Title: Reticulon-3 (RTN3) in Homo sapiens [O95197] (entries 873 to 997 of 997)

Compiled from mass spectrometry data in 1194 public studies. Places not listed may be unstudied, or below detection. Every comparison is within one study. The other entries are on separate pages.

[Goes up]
* day 8 vs day 0 of neuronal induction, 2D culture [human ReNcell neural stem cells differentiated into neurons]: 3.3-fold (n=2)
* day 18 vs day 0 of neuronal induction, 2D culture [human ReNcell neural stem cells differentiated into neurons]: 3.2-fold (n=2)
* day 8 vs day 0 of neuronal induction, 3D culture [human ReNcell neural stem cells differentiated into neurons]: 2.8-fold (n=2)
* day 18 vs day 0 of neuronal induction, 3D culture [human ReNcell neural stem cells differentiated into neurons]: 3.3-fold (n=2)
* differentiated vs undifferentiated, wild type [human SH-SY5Y neuroblastoma cells]: 1.5-fold (n=3)
* retinoic acid in 10% FBS for 6 days vs undifferentiated [human SH-SY5Y neuroblastoma cells]: 1.7-fold (n=3)
* retinoic acid then retinoic acid plus TPA in 10% FBS for 6 days vs undifferentiated [human SH-SY5Y neuroblastoma cells]: 1.8-fold (n=3)
* retinoic acid in 3% FBS for 6 days vs undifferentiated [human SH-SY5Y neuroblastoma cells]: 1.8-fold (n=3)
* 2 days after wounding vs 1 day after wounding [full-thickness skin biopsies from leg wounds of healthy older adults]: 1.7-fold (n=14)
* periprosthetic joint infection vs non-infectious arthroplasty failure [sonicate fluid from arthroplasty components removed at revision surgery from people]: 1.9-fold (n=24)
* day 60 vs day 40 [intact dorsal forebrain-enriched telencephalic organoids grown from human H9 embryonic stem cells]: 1.4-fold (n=3)
* day 90 vs day 60 [intact dorsal forebrain-enriched telencephalic organoids grown from human H9 embryonic stem cells]: 1.4-fold (n=3)
* TNF plus cycloheximide (4 h) vs before treatment [culture supernatant of human THP-1 cells]: quantified only in 4 h (n=4)
* PMA-differentiated M0 macrophages vs undifferentiated THP-1 monocytes [PMA-differentiated human THP-1 macrophages vs human THP-1 cells]: 1.9-fold (n=3)
* 2% DMSO vs N2B27 medium without DMSO [human naive pluripotent stem cells differentiated in 2D culture toward trophectoderm]: 2.3-fold
* DON vs untreated [human U1 promonocytic cells latently infected with HIV-1]: 1.3-fold (n=3)
* DON plus prostratin vs untreated [human U1 promonocytic cells latently infected with HIV-1]: 1.5-fold (n=3)
* etoposide-resistant WERI-ETOR vs parental WERI-RB1 [human WERI-RB1 retinoblastoma cells]: 1.6-fold (n=5)

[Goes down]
* dexamethasone (1 µM, 48 h) vs untreated [human A549 lung adenocarcinoma cells]: 3.2-fold (n=4)
* 7 days storage vs immediate processing, citrate tube [large extracellular vesicles isolated from blood plasma of healthy adults]: quantified only in Citrate 0 d (n=3)
* Torin vs DMSO [cultured human cells (FamC set)]: 1.5-fold (n=4)
* embryoid body differentiation vs undifferentiated stem cells [embryoid bodies differentiated from human HS980 embryonic stem cells vs human HS980 embryonic stem cells]: 1.5-fold (n=3)
* day 12 of hepatogenic differentiation vs day 0 undifferentiated [human induced pluripotent stem cells undergoing hepatogenic differentiation]: 2.6-fold (n=4)
* day 12 of HC3X differentiation vs day 0 undifferentiated [human induced pluripotent stem cells undergoing hepatogenic differentiation]: 2.1-fold (n=4)
* day 20 of HC3X differentiation vs day 0 undifferentiated [human induced pluripotent stem cells undergoing hepatogenic differentiation]: 2.1-fold (n=4)
* 25 µM mitragynine (24 h) vs DMSO vehicle [human HT-29 colorectal adenocarcinoma cells]: 1.9-fold (n=5)
* 50 µM mitragynine (24 h) vs DMSO vehicle [human HT-29 colorectal adenocarcinoma cells]: 1.6-fold (n=5)
* induced hepatocytes vs iPSCs, both control [induced hepatocytes differentiated from human iPSCs in culture vs human induced pluripotent stem cells]: 1.6-fold (n=5)
* passage 0 vs day 17 of differentiation [human induced pluripotent stem cells differentiated into keratinocytes in culture]: 1.9-fold (n=5)
* formalin-fixed paraffin-embedded vs fresh frozen preservation [WHO grade I meningioma tumour tissue from patients]: 2.3-fold (n=8)
* acinar cell carcinoma vs normal [formalin-fixed paraffin-embedded pancreas tissue from people]: 2.5-fold (n=9)
* pancreatoblastoma vs normal [formalin-fixed paraffin-embedded pancreas tissue from people]: 3.3-fold (n=9)
* pancreatic ductal adenocarcinoma vs normal [formalin-fixed paraffin-embedded pancreas tissue from people]: 1.6-fold (n=9)
* 500 nM decitabine vs untreated [human SKOV3-IP1 ovarian cancer cells]: 1.5-fold (n=3)
* semantic dementia vs non-demented controls [laser-microdissected grey matter of temporal cortex from human post-mortem brain]: 1.6-fold (n=22)
* reconditioning with whole blood vs decellularized [tissue-engineered human veins]: 1.6-fold (n=15)
* TA shRNA knockdown vs wild type (10 days) [human WaGa Merkel cell carcinoma cells]: 2.3-fold (n=3)

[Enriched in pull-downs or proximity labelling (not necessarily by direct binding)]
* HA-ATL3 pull-down vs HA tag alone, mock-infected [anti-HA pull-downs from human A549 cells constitutively expressing HA-tagged proteins]: quantified only in ATL3 mock (n=4)
* x-alk-IAA probe with UV vs DMSO vehicle [neutravidin pull-downs of clicked probe-labeled proteins from human epithelial cancer cells]: 8.7-fold (n=4)
* alk-IAA vs DMSO vehicle [neutravidin pull-downs of clicked probe-labeled proteins from human epithelial cancer cells]: 2.7-fold (n=4)
* x-alk-TA probe with UV vs without UV [neutravidin pull-downs of clicked probe-labeled proteins from human epithelial cancer cells]: 3.8-fold (n=4)
* wild-type iRhom2-3xHA pull-down vs GFP control [anti-HA immunoprecipitates from human HEK293 cells stably expressing GFP or HA-tagged mouse iRhom2]: quantified only in wild-type iRhom2 (n=3)
* APEX2-CFTR WT pull-down vs non-transfected cells [streptavidin pull-downs of biotinylated proteins from human HEK293 cells]: quantified only in APEX2-CFTR WT (n=3)
* TurboID-CFTR WT pull-down vs non-transfected cells [streptavidin pull-downs of biotinylated proteins from human HEK293 cells]: quantified only in TurboID-CFTR WT (n=4)
* SLC6A8 wild-type pull-down vs GFP alone [Strep-Tactin pull-downs from human HEK293 Jump-In cells expressing Strep-HA tagged bait]: quantified only in SLC6A8 WT (n=2)
* ARL6IP1 homodimer (V1-ARL6IP1/V2-ARL6IP1) pull-down vs Venus control [GFP-Trap pull-downs from human HEK293T cells transiently expressing split-Venus constructs]: quantified only in ARL6IP1 homodimer (n=3)
* ARL6IP1-FAM134B heterodimer (V1-ARL6IP1/V2-FAM134B) pull-down vs Venus control [GFP-Trap pull-downs from human HEK293T cells transiently expressing split-Venus constructs]: quantified only in Heterodimer (n=3)
* FAM134C homodimer pull-down vs Venus fragments alone [anti-GFP pull-downs from human HEK293T cells transiently expressing split-Venus fragments]: quantified only in FAM134C homodimer (n=3)
* FAM134B BiCAP pull-down vs control vector pull-down [anti-GFP BiCAP pull-downs from human HEK293T cells co-expressing V1 and V2 constructs]: 6-fold (n=3)
* FAM134B BiCAP pull-down vs control vector pull-down, both with Torin 1 [anti-GFP BiCAP pull-downs from human HEK293T cells co-expressing V1 and V2 constructs]: 4.4-fold (n=3)
* PSMA4-BirA* pull-down vs BirA* alone [streptavidin pull-downs from human HEK293T (Flp-In T-REx 293) cells with tetracycline-induced expression of the biotin ligase BirA*, grown with biotin]: 2.6-fold (n=4)
* PSMC2-BirA* pull-down vs BirA* alone [streptavidin pull-downs from human HEK293T (Flp-In T-REx 293) cells with tetracycline-induced expression of the biotin ligase BirA*, grown with biotin]: 4-fold (n=4)
* FLAG-USP19 pull-down vs FLAG-MXRA8 pull-down [anti-FLAG pull-downs from human HEK293T cells]: 2.3-fold (n=4)
* FLAG-GAPDH pull-down vs FLAG-GFP alone, both with conjugation-defective ISG15-AA [anti-FLAG pull-downs from human HEK293T cells co-expressing the ISG15 conjugation enzymes E1, E2 and E3]: 2.4-fold (n=3)
* WEL028 (1 µM, 48 h) probe pull-down vs DMSO vehicle, FES S700C knock-in [WEL028 probe streptavidin pull-downs from human HL-60 cells differentiated towards macrophages with PMA (16 nM, 48 h)]: 13-fold (n=3)
* IRE1α-TurboID vs V5-TurboID control, both with tunicamycin [streptavidin pull-downs of biotinylated proteins from human HMC-1.2 mast cell leukemia cells expressing IRE1α-TurboID vs streptavidin pull-downs of biotinylated proteins from human HMC-1.2 mast cell leukemia cells expressing V5-TurboID]: 2.1-fold (n=3)
* IRE1β-TurboID vs V5-TurboID control, both with DMSO [streptavidin pull-downs of biotinylated proteins from human HMC-1.2 mast cell leukemia cells expressing IRE1β-TurboID vs streptavidin pull-downs of biotinylated proteins from human HMC-1.2 mast cell leukemia cells expressing V5-TurboID]: quantified only in IRE1b DMSO (n=3)
* Flag-UBL3 pull-down vs Flag empty vector [anti-FLAG pull-downs from human MDA-MB-231 cells]: 8.5-fold (n=3)
* Flag-UBL3 pull-down vs Flag-UBL3 C113/114A mutant pull-down [anti-FLAG pull-downs from human MDA-MB-231 cells]: 8.1-fold (n=3)
* surface-biotinylated capture vs control capture, hypoxia [streptavidin pull-downs from patient-derived glioblastoma culture U3017MG]: quantified only in Surface hypoxia (n=3)
* surface biotinylation pull-down vs non-biotinylated control [KMT2A-rearranged B-cell precursor acute lymphoblastic leukemia patient-derived xenograft cells isolated from spleens of NSG mice]: quantified only in Biotinylated (n=11)
* HILPDA-TurboID pull-down vs NES-TurboID pull-down [streptavidin pull-downs from human RCC4 clear cell renal carcinoma cells expressing TurboID fusions]: quantified only in HILPDA bait (n=2)
* APEX2-CCNF biotinylation with biotin-phenol vs without biotin-phenol [streptavidin pull-downs from human SH-SY5Y cells stably expressing myc-APEX2-CCNF]: quantified only in with biotin-phenol (n=3)
* probe 1 vs Navtemadlin alone without probe [streptavidin-enriched proteins from human SJSA-1 cells photo-crosslinked with clickable probes]: quantified only in Probe 1 (n=4)
* probe 2 vs Navtemadlin alone without probe [streptavidin-enriched proteins from human SJSA-1 cells photo-crosslinked with clickable probes]: quantified only in Probe 2 (n=4)
* OB-b3 probe vs parent compound OB-b alone [streptavidin-type (NeutrAvidin) enrichment of probe-labelled proteins from human SJSA-1 cells]: quantified only in probe (n=4)
* probe PP-2 vs parent compound without probe [biotin-neutravidin enrichments of photo-crosslinked, clicked proteins from human SJSA-1 osteosarcoma cells]: quantified only in probe (n=4)
* StcE E447D pull-down vs unenriched lysate [StcE E447D mucin pull-downs from human SK-BR-3 breast cancer cell lysate vs human SK-BR-3 breast cancer cell lysate]: 23-fold (n=3)
* NS4A BioID vs negative control [BioID proximity-labelled proteins from human T-REx HEK293 cells]: 4.5-fold (n=4)
* APEX2-ULK1-K46I vs APEX2 alone, both tethered to mitochondria [APEX2 proximity-labelling streptavidin pull-downs from human U2OS Flp-In T-REx cells expressing mitochondria-anchored FRB-FIS1]: 4-fold (n=3)
* Cav-1 pull-down vs IgG isotype control pull-down [anti-Cav-1 pull-downs from human XG-21 myeloma cells vs anti-IgG isotype control pull-downs from human XG-21 myeloma cells]: 3.4-fold (n=5)

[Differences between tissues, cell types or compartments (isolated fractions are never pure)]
* embryonal carcinoma cells vs foreskin fibroblasts [Homo sapiens]: 2-fold lower (n=3)
* adipocyte-fraction EVs vs stromal vascular fraction EVs [Homo sapiens extracellular vesicles]: 3.2-fold higher (n=11)
* primary adipocytes vs stromal vascular fraction [Homo sapiens]: 2.6-fold higher (n=7)
* heparin cation exchange peak vs protein extract [guanidine-HCl extracts of thoracic aortic aneurysm tissue from patients]: 3.3-fold higher (n=4)
* blood outgrowth endothelial cells vs umbilical vein endothelial cells, both untreated [Homo sapiens]: 1.7-fold higher (n=3)
* density fraction 4 (endo-lysosomal-enriched EVs) vs fraction 1 (plasma membrane-enriched EVs) [extracellular vesicles isolated by density gradient from postmortem brain tissue of individuals with Alzheimer's disease]: 1.7-fold higher (n=8)
* membrane/organelle fraction vs cytosol, resting cells [Homo sapiens CD4+ T cells]: 2.1-fold higher (n=3)
* isolated cerebral vessels vs bulk cortical tissue [cortical brain tissue of healthy adult humans]: 3-fold lower (n=4)
* cortical plate vs ventricular zone [microdissected layers of human developing neocortex]: 2-fold higher (n=4, technical repeats)
* nucleus vs cytoplasm in mock-infected cells [Homo sapiens cultured cells]: 6.5-fold lower (n=4)
* fibroblastic foci vs IPF alveoli [laser-capture microdissected formalin-fixed lung tissue from humans]: 2.1-fold lower (n=12)
* nuclear vs cytoplasmic fraction, mock-infected [Homo sapiens foreskin fibroblasts]: 11-fold lower (n=3)
* nuclear fraction vs cytoplasmic fraction [Homo sapiens HEK293F cells]: quantified only in cytoplasm input (n=4)
* microsomes vs cell lysate [human HEK293T cells expressing cleavable epitope-tagged REEP5]: 1.7-fold higher (n=3)
* microsomes vs cell lysate [human HEK293T cells expressing cleavable epitope-tagged SEC61b]: 2.6-fold higher (n=3)
* HepG2 cells vs PH5CH hepatocytes [Homo sapiens]: 2.9-fold lower (n=3)
* 30,000 g pellet vs 10,000 g pellet [extracellular vesicles from conditioned medium of human Jurkat cells]: 1.9-fold lower (n=3)
* KURAMOCHI vs OVSAHO cells [Homo sapiens]: 2-fold higher (n=6)
* KURAMOCHI vs NIHOVCAR3 cells [Homo sapiens]: 1.7-fold higher (n=6)
* liver sinusoidal endothelial cells vs hepatocytes [Homo sapiens]: 2.1-fold lower (n=3)
* MoVes vs small EVs [extracellular vesicles from human MDA-MB-231 breast cancer cells]: 3.5-fold higher (n=3)
* nucleus vs whole cell input [human neural stem cells]: 2.2-fold lower (n=4)
* nucleus vs cytosol [human neural stem cells]: 2.2-fold lower (n=4)
* hSYN1::dTomato+ neurons vs SOX2::EGFP+ progenitors at day 40 [Homo sapiens]: 1.9-fold higher (n=3)
* hSYN1::dTomato+ neurons vs SOX2::EGFP+ progenitors at day 60 [Homo sapiens]: 1.9-fold higher (n=3)
* hSYN1::dTomato+ neurons vs SOX2::EGFP+ progenitors at day 90 [Homo sapiens]: 1.8-fold higher (n=3)
* hSYN1::dTomato+ neurons vs SOX2::EGFP+ progenitors at day 120 [Homo sapiens]: 1.8-fold higher (n=3)
* large EVs vs small EVs, both from non-demented controls [Homo sapiens prefrontal cortex]: 5.9-fold lower (n=3, technical repeats)
* skull vs pelvis [Homo sapiens]: 3-fold lower (n=15)

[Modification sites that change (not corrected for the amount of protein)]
* K386 acetylation (O95197): MS-275 (3 µM, 24 h) vs untreated [human HAP1 cells]: 1.4-fold higher (n=3)
* S229 phosphorylation (O95197): MRTX1257 (24 h) vs DMSO [human NCI-H358 lung cancer cells]: 1.7-fold lower (n=4)
* S229 phosphorylation (O95197): MRTX1257 (24 h) vs DMSO [human MIA PaCa-2 pancreatic cancer cells]: 1.9-fold lower (n=4)
* S229 phosphorylation (O95197): DYRK1B-SFB overexpression (doxycycline, 36 h) vs DYRK1B control line [human RPE1 epithelial cells]: 1.4-fold lower (n=2)
* S229 phosphorylation (O95197): 4 days vs 0 min of differentiation [human pluripotent stem cells differentiating into cerebral organoids]: 1.8-fold lower (n=4)
* S229 phosphorylation (O95197): MRTX1257 (24 h) vs DMSO [human SW837 colorectal cancer cells]: 1.8-fold lower (n=4)
* S243 phosphorylation (O95197): USP7 inhibitor (2 h) vs untreated [human retinal pigment epithelial cells]: 1.5-fold higher (n=3)
* S243 phosphorylation (O95197): USP7 inhibitor (4 h) vs untreated [human retinal pigment epithelial cells]: 1.5-fold higher (n=2)
* S243 phosphorylation (O95197): okadaic acid vs untreated [human retinal pigment epithelial cells]: 1.9-fold higher (n=3)
* S243 phosphorylation (O95197): DYRK1A(WT)-SFB overexpression vs parental [human RPE-1 retinal pigment epithelial cells]: 2.4-fold higher (n=4)
* S243 phosphorylation (O95197): kinase-dead DYRK1A(K188R)-SFB vs wild-type DYRK1A-SFB overexpression [human RPE-1 retinal pigment epithelial cells]: 1.7-fold lower (n=4)
* S246 phosphorylation (O95197): 30 min anti-IgM stimulation vs unstimulated, both with DMSO solvent [human BL-2 Burkitt lymphoma cells]: 1.8-fold higher (n=2)
* S246 phosphorylation (O95197): CRP-XL (10 µg/ml, 5 min) vs resting [washed blood platelets from healthy adult volunteers]: 1.3-fold higher (n=5)
* S246 phosphorylation (O95197): 10% serum (10 min) vs untreated [human BT-474 cells]: 120-fold higher (n=4)
* S246 phosphorylation (O95197): 10% serum (10 min) vs untreated [human DLD-1 cells]: 99-fold higher (n=4)
* S246 phosphorylation (O95197): MRTX1257 (24 h) vs DMSO [human NCI-H358 lung cancer cells]: 2.5-fold lower (n=4)
* S246 phosphorylation (O95197): MRTX1257 (72 h) vs DMSO [human NCI-H358 lung cancer cells]: 1.7-fold lower (n=4)
* S246 phosphorylation (O95197): brigatinib (2.5 µM, 1 h) vs untreated [human OVCAR-8 ovarian cancer cells]: 1.8-fold lower (n=3)
* S246 phosphorylation (O95197): brigatinib (2.5 µM, 24 h) vs untreated [human OVCAR-8 ovarian cancer cells]: 1.8-fold lower (n=3)
* S246 phosphorylation (O95197): vvDD-IL2 vaccinia virus infection vs mock [human PANC-1 pancreatic carcinoma cells]: 1.9-fold higher (n=4)
* S246 phosphorylation (O95197): trametinib (1 µM, 2 h) vs DMSO [human WM239a melanoma cells stably expressing BRAF V600E]: 4.9-fold lower (n=4)
* S30 phosphorylation (O95197): activation for 6 h vs unstimulated [human Jurkat T cells]: 1.7-fold higher (n=3)
* S30 phosphorylation (O95197): lipid-tethered Siglec-9 glycopolypeptide vs vehicle, both with LPS for 5 min [CMAS knockout THP-1 macrophages stimulated with LPS]: 1.4-fold higher (n=3)
* S575 phosphorylation (O95197): copanlisib plus subasumstat (24 h) vs vehicle control (24 h) [human pancreatic ductal adenocarcinoma cells]: 1.7-fold lower (n=3)
* S591 phosphorylation (O95197): okadaic acid vs untreated [human retinal pigment epithelial cells]: 2-fold higher (n=3)